== Protein content of newly formed somites in E10.5 mouse embryo tails (rows 1–250 of 7504) ==

Somites are the blocks of paraxial mesoderm that bud off rhythmically from the anterior end of the presomitic mesoderm and later give rise to vertebrae, skeletal muscle and dermis. The most recently formed somites were cut from the tails of E10.5 mouse embryos and pooled across embryos for proteomics.

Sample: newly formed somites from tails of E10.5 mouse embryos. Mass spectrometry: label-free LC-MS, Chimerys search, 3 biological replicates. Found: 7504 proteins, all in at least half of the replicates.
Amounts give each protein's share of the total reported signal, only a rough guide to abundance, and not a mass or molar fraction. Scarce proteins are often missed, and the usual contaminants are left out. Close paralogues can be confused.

Actg1 (Actin, cytoplasmic 2): 24000 ppm; LOC665622 (Histone H2B): 14000 ppm; Eef1a1 (Elongation factor 1-alpha): 14000 ppm; Tubb5 (Tubulin beta-5 chain): 12000 ppm; Eef2 (Putative uncharacterized protein): 11000 ppm; EG433182 (Enolase 1, alpha non-neuron): 9300 ppm; Hspa8 (Putative uncharacterized protein): 9200 ppm; Hist2h4 (Histone H4): 9200 ppm; Pkm (Pyruvate kinase PKM): 8900 ppm; Hsp90aa1 (Heat shock protein 90, alpha (Cytosolic), class A member 1): 8600 ppm; Hsp90ab1 (Heat shock protein HSP 90-beta): 8500 ppm; Tuba1c (Tubulin alpha chain): 8000 ppm; Hba-x (Globin e1): 7000 ppm.
H2ax (Histone H2AX): 6900 ppm; Gapdh (Glyceraldehyde-3-phosphate dehydrogenase): 6800 ppm; Hbb-y (Globin b1): 6400 ppm; Ppia (Peptidyl-prolyl cis-trans isomerase A): 6100 ppm; Ldha (L-lactate dehydrogenase): 5500 ppm; H3c14 (Histone H3.2): 5300 ppm; Hspd1 (60 kDa heat shock protein, mitochondrial): 4900 ppm; Ncl (Nucleolin): 4600 ppm; Ywhae (Putative uncharacterized protein): 4300 ppm; Hnrnpa1 (Putative uncharacterized protein): 4300 ppm; Myh9 (Myosin-9): 4000 ppm; Hsp90b1 (Putative uncharacterized protein): 4000 ppm; Hnrnpk (Heterogeneous nuclear ribonucleoprotein K): 4000 ppm.
Rpl4 (Large ribosomal subunit protein uL4): 4000 ppm; Hist2h2aa1 (Histone H2A): 3900 ppm; Hspa5 (Endoplasmic reticulum chaperone BiP): 3900 ppm; Hbb-bh1 (Hemoglobin subunit beta-H1): 3900 ppm; Hnrnpm (Putative uncharacterized protein): 3800 ppm; Hnrnpa3 (Putative uncharacterized protein): 3800 ppm; Pdia3 (Protein disulfide-isomerase A3): 3700 ppm; Npm1 (Nucleophosmin): 3600 ppm; Hnrnpu (Putative uncharacterized protein): 3600 ppm; Q9CY06 (Globin domain-containing protein): 3600 ppm; Hnrnpa2b1 (Heterogeneous nuclear ribonucleoproteins A2/B1): 3600 ppm; Vcp (Transitional endoplasmic reticulum ATPase): 3600 ppm; Pgk1 (Phosphoglycerate kinase 1): 3500 ppm.
Ddx5 (Putative uncharacterized protein): 3400 ppm; Ptma (Putative uncharacterized protein): 3400 ppm; Eif4a1 (Eukaryotic initiation factor 4A-I): 3200 ppm; Fasn (Fatty acid synthase): 3200 ppm; Atp5f1b (ATP synthase F(1) complex catalytic subunit beta, mitochondrial): 3100 ppm; Flna (Filamin-A): 3000 ppm; Cct8 (MKIAA0002 protein): 2900 ppm; Rpl7 (Putative uncharacterized protein): 2800 ppm; Prdx1 (Peroxiredoxin-1): 2800 ppm; Atp5f1a (ATP synthase F(1) complex subunit alpha, mitochondrial): 2800 ppm; Rps4x (40S ribosomal protein S4): 2800 ppm; Tkt (Transketolase): 2800 ppm; Vim (Putative uncharacterized protein): 2800 ppm.
H1f2 (Histone cluster 1, H1c): 2700 ppm; Rps3 (Putative uncharacterized protein): 2700 ppm; Gm20390 (Nucleoside diphosphate kinase): 2700 ppm; Rack1 (Small ribosomal subunit protein RACK1): 2700 ppm; Rps3a (Small ribosomal subunit protein eS1): 2600 ppm; Aldoa (Fructose-bisphosphate aldolase): 2600 ppm; Rpl6 (Large ribosomal subunit protein eL6): 2600 ppm; Cct3 (T-complex protein 1 subunit gamma): 2600 ppm; Sfpq (Splicing factor, proline- and glutamine-rich): 2500 ppm; Eef1g (Elongation factor 1-gamma): 2500 ppm; Rps8 (40S ribosomal protein S8): 2500 ppm; Dync1h1 (Cytoplasmic dynein 1 heavy chain 1): 2500 ppm; Lmnb1 (Lamin-B1): 2500 ppm.
Serpinh1 (Serpin H1): 2400 ppm; Rpl3 (Large ribosomal subunit protein uL3): 2300 ppm; Rpl7a (Rpl7a protein): 2300 ppm; Cct4 (T-complex protein 1 subunit delta): 2300 ppm; Cltc (Clathrin heavy chain): 2200 ppm; Tcp1 (T-complex protein 1 subunit alpha): 2200 ppm; Rps9 (Small ribosomal subunit protein uS4): 2200 ppm; Ddx3x (Putative uncharacterized protein): 2200 ppm; Fn1 (Fibronectin): 2200 ppm; Rps11 (Putative uncharacterized protein): 2100 ppm; Tpi1 (Triosephosphate isomerase): 2100 ppm; Rpsa (Laminin receptor): 2100 ppm; Pgam1 (Phosphoglycerate mutase): 2100 ppm.
Cct5 (T-complex protein 1 subunit epsilon): 2100 ppm; P4hb (Protein disulfide-isomerase): 2100 ppm; Rps2 (Small ribosomal subunit protein uS5): 2100 ppm; Rplp0 (60S acidic ribosomal protein P0): 2100 ppm; Ywhaz (14-3-3 protein zeta/delta): 2000 ppm; Cct7 (T-complex protein 1 subunit eta): 2000 ppm; Nasp (Nuclear autoantigenic sperm protein): 2000 ppm; Cct6a (Putative uncharacterized protein): 2000 ppm; Q3THJ6 (Uncharacterized protein): 2000 ppm; Fscn1 (Fascin): 2000 ppm; Rpl13 (Large ribosomal subunit protein eL13): 1900 ppm; Eif3a (Eukaryotic translation initiation factor 3 subunit A): 1900 ppm; Dpysl2 (Dihydropyrimidinase-related protein 2): 1900 ppm.
Cct2 (Chaperonin subunit 2 (Beta), isoform CRA_a): 1900 ppm; Slc25a4 (ADP/ATP translocase 1): 1900 ppm; Rps18-ps6 (Small ribosomal subunit protein uS13): 1900 ppm; Rpl8 (Large ribosomal subunit protein uL2): 1800 ppm; Stip1 (Putative uncharacterized protein): 1800 ppm; Fkbp4 (Peptidyl-prolyl cis-trans isomerase FKBP4): 1800 ppm; Pcbp1 (Poly(rC)-binding protein 1): 1800 ppm; Ddx39b (Uncharacterized protein): 1700 ppm; Hspa4 (MKIAA4025 protein): 1700 ppm; Dlgap5 (Disks large-associated protein 5): 1700 ppm; Calr (Calreticulin): 1700 ppm; Myh10 (Myosin-10): 1700 ppm; Uba1 (Uncharacterized protein): 1700 ppm.
Hspe1 (10 kDa heat shock protein, mitochondrial): 1700 ppm; Dhx9 (ATP-dependent RNA helicase A): 1700 ppm; Rpl5 (Putative uncharacterized protein): 1700 ppm; Hnrnph1 (Heterogeneous nuclear ribonucleoprotein H): 1700 ppm; Ahcy (Adenosylhomocysteinase): 1700 ppm; Hmgb1 (High mobility group box 1): 1600 ppm; Hnrnpab (Heterogeneous nuclear ribonucleoprotein A/B): 1600 ppm; Rps7 (Putative uncharacterized protein): 1600 ppm; Pcna (Proliferating cell nuclear antigen): 1600 ppm; Mdh2 (Malate dehydrogenase, mitochondrial): 1600 ppm; Actn4 (Actinin alpha 4): 1600 ppm; Pabpc1 (Polyadenylate-binding protein 1): 1600 ppm; Cfl1 (Cofilin-1): 1600 ppm.
Igf2bp1 (Insulin-like growth factor 2 mRNA-binding protein 1): 1500 ppm; Trim28 (Transcription intermediary factor 1-beta): 1500 ppm; Rps19 (Rps19 protein): 1500 ppm; Hspa9 (Stress-70 protein, mitochondrial): 1500 ppm; Hnrnpc (Putative uncharacterized protein): 1500 ppm; Rps12 (40S ribosomal protein S12): 1500 ppm; Nono (Putative uncharacterized protein): 1500 ppm; Prdx2 (Peroxiredoxin-2): 1500 ppm; Ipo5 (Importin-5): 1500 ppm; Hbbt1 (Beta-globin): 1400 ppm; Kpnb1 (Importin subunit beta-1): 1400 ppm; Rpl23a-ps3 (Uncharacterized protein): 1400 ppm; Rpl10a (Ribosomal protein): 1400 ppm.
Pfn1 (Profilin-1): 1400 ppm; Rps6 (40S ribosomal protein S6): 1400 ppm; Gdi2 (Rab GDP dissociation inhibitor): 1400 ppm; Set (Protein SET): 1400 ppm; Ppp2r1a (Serine/threonine-protein phosphatase 2A 65 kDa regulatory subunit A alpha isoform): 1400 ppm; Arfgef1 (Brefeldin A-inhibited guanine nucleotide-exchange protein 1): 1400 ppm; Trap1 (Putative uncharacterized protein): 1300 ppm; Eftud2 (Putative uncharacterized protein): 1300 ppm; Cand1 (Cullin-associated NEDD8-dissociated protein 1): 1300 ppm; Acly (ATP-citrate synthase): 1300 ppm; Dnah11 (Dynein, axonemal, heavy chain 11): 1300 ppm; Ran (GTP-binding nuclear protein Ran): 1300 ppm; Hnrnpl (Heterogeneous nuclear ribonucleoprotein L): 1300 ppm.
Rpl18 (MCG132477, isoform CRA_a): 1300 ppm; Cad (Multifunctional protein CAD): 1300 ppm; Rpl31 (MCG126194, isoform CRA_a): 1300 ppm; Calm3 (Calmodulin-3): 1300 ppm; Eprs1 (Bifunctional glutamate/proline--tRNA ligase): 1300 ppm; Rpl18a (Large ribosomal subunit protein eL20): 1300 ppm; Tpm1 (Putative uncharacterized protein): 1200 ppm; Igfbp3 (Insulin-like growth factor-binding protein 3): 1200 ppm; Alb (Albumin 1): 1200 ppm; Pdia4 (Protein disulfide-isomerase A4): 1200 ppm; Msn (Moesin): 1200 ppm; Rps20 (Small ribosomal subunit protein uS10): 1200 ppm; Nap1l1 (Nucleosome assembly protein 1-like 1): 1200 ppm.
Mif (Macrophage migration inhibitory factor): 1200 ppm; Eif4a3 (Eukaryotic initiation factor 4A-III): 1200 ppm; Gm10020 (Ribosomal protein L15): 1200 ppm; Mybbp1a (MYB binding protein (P160) 1a, isoform CRA_b): 1200 ppm; Prpf8 (Pre-mRNA-processing-splicing factor 8): 1200 ppm; H1-5 (Histone H1.5): 1200 ppm; Pa2g4 (Proliferation-associated 2G4): 1200 ppm; Rpl13a (Large ribosomal subunit protein uL13): 1200 ppm; Rpl12 (Putative uncharacterized protein): 1200 ppm; Rps16 (Small ribosomal subunit protein uS9): 1200 ppm; Matr3 (MCG121979, isoform CRA_c): 1200 ppm; Rps13 (Small ribosomal subunit protein uS15): 1200 ppm; Rpl36-ps3 (60S ribosomal protein L36): 1200 ppm.
Rpl27 (60S ribosomal protein L27): 1100 ppm; Rps15a (Small ribosomal subunit protein uS8): 1100 ppm; Rpl27a (Large ribosomal subunit protein uL15): 1100 ppm; Kxd1 (KxDL motif-containing protein 1): 1100 ppm; Hmgb2 (High mobility group protein B2): 1100 ppm; Impdh2 (Inosine-5'-monophosphate dehydrogenase 2): 1100 ppm; Got2 (Aspartate aminotransferase, mitochondrial): 1100 ppm; Nedd4 (E3 ubiquitin-protein ligase): 1100 ppm; Rpl14 (Putative uncharacterized protein): 1100 ppm; Prmt1 (Protein arginine N-methyltransferase 1): 1100 ppm; Eif4g1 (Eukaryotic translation initiation factor 4 gamma 1): 1100 ppm; Ddb1 (DNA damage-binding protein 1): 1100 ppm; Sptan1 (Spectrin alpha chain, non-erythrocytic 1): 1000 ppm.
Rps10 (Small ribosomal subunit protein eS10): 1000 ppm; Rpl17 (Large ribosomal subunit protein uL22): 1000 ppm; Fras1 (Extracellular matrix organizing protein FRAS1): 1000 ppm; Snrnp200 (U5 small nuclear ribonucleoprotein 200 kDa helicase): 1000 ppm; Rpl32 (Large ribosomal subunit protein eL32): 1000 ppm; Serbp1 (SERPINE1 mRNA-binding protein 1): 980 ppm; rps14 (Ribosomal protein S14): 980 ppm; Rpl24 (Putative uncharacterized protein): 970 ppm; Eif3c (Eukaryotic translation initiation factor 3 subunit C): 970 ppm; Eef1b (Elongation factor 1-beta): 960 ppm; Hnrnpf (Heterogeneous nuclear ribonucleoprotein F): 960 ppm; Mcm6 (DNA helicase): 960 ppm; Cse1l (Exportin-2): 950 ppm.
Ywhaq (14-3-3 protein theta): 950 ppm; Tpm3 (Putative uncharacterized protein): 950 ppm; Rpl9 (MCG10266, isoform CRA_a): 940 ppm; Mcm3 (DNA replication licensing factor MCM3): 940 ppm; Hsph1 (Heat shock protein 105 kDa): 940 ppm; Rpl29 (Large ribosomal subunit protein eL29): 940 ppm; Vars (Valyl-tRNA synthetase 2, isoform CRA_b): 930 ppm; Gpi (Glucose-6-phosphate isomerase): 930 ppm; G3bp1 (MKIAA4115 protein): 930 ppm; Caprin1 (Caprin-1): 920 ppm; Flnb (Filamin-B): 920 ppm; Ranbp1 (Ran-specific GTPase-activating protein): 920 ppm; Ganab (Alpha glucosidase 2 alpha neutral subunit): 910 ppm.
Pdia6 (Putative uncharacterized protein): 910 ppm; Afp (Alpha-fetoprotein): 900 ppm; Rpl23 (Large ribosomal subunit protein uL14): 900 ppm; Rpl19 (Ribosomal protein L19): 890 ppm; Mcm7 (DNA helicase): 890 ppm; Rpl21 (Large ribosomal subunit protein eL21): 870 ppm; Tpt1 (Translationally-controlled tumor protein): 870 ppm; Rbbp7 (Histone-binding protein RBBP7): 870 ppm; Dars (Aspartate--tRNA ligase, cytoplasmic): 860 ppm; Psmd2 (26S proteasome non-ATPase regulatory subunit 2): 860 ppm; Prdx6 (Peroxiredoxin 6): 860 ppm; Ptk7 (Inactive tyrosine-protein kinase 7): 860 ppm; Eif3b (Eukaryotic translation initiation factor 3 subunit B): 850 ppm.
Rps25 (MCG10725, isoform CRA_a): 850 ppm; Khsrp (Far upstream element-binding protein 2): 840 ppm; Cs (Citrate synthase, mitochondrial): 840 ppm; Srsf1 (Serine/arginine-rich-splicing factor 1): 840 ppm; Rcc2 (Protein RCC2): 840 ppm; Gcn1 (Stalled ribosome sensor GCN1): 830 ppm; Myl6 (Myosin light polypeptide 6): 830 ppm; Pabpc4 (Polyadenylate-binding protein): 820 ppm; Hyou1 (Hypoxia up-regulated protein 1): 820 ppm; Rplp2 (Large ribosomal subunit protein P2): 820 ppm; Tpr (Nucleoprotein TPR): 820 ppm; Rpl35 (Large ribosomal subunit protein uL29): 810 ppm; Atic (Bifunctional purine biosynthesis protein ATIC): 810 ppm.
Chd4 (MKIAA4075 protein): 810 ppm; Syncrip (Heterogeneous nuclear ribonucleoprotein Q): 800 ppm; Mthfd1 (C-1-tetrahydrofolate synthase, cytoplasmic): 800 ppm; Mcm2 (DNA helicase): 790 ppm; Sptbn1 (Spectrin beta chain, non-erythrocytic 1): 790 ppm; Hnrnpd (Heterogeneous nuclear ribonucleoprotein D, isoform CRA_a): 790 ppm; Fubp1 (Far upstream element-binding protein 1): 790 ppm; Rbmxl1 (RNA binding motif protein, X-linked-like-1): 780 ppm; Sf3b3 (Splicing factor 3b, subunit 3): 780 ppm; Sod1 (Superoxide dismutase [Cu-Zn]): 780 ppm; Dhx15 (Putative uncharacterized protein): 780 ppm; Arf1 (ADP-ribosylation factor 1): 780 ppm; Akr1b1 (Aldo-keto reductase family 1 member B1): 780 ppm.
Tardbp (TAR DNA-binding protein 43): 770 ppm; Ssb (Lupus La protein homolog): 770 ppm; Eif2s3x (Eukaryotic translation initiation factor 2, subunit 3, structural gene X-linked): 770 ppm.

Most of the abundant proteins are general cellular machinery: actin, tubulin, translation factors, chaperones, histones and glycolytic enzymes. Embryonic globins are also present, as expected for tissue that contains blood.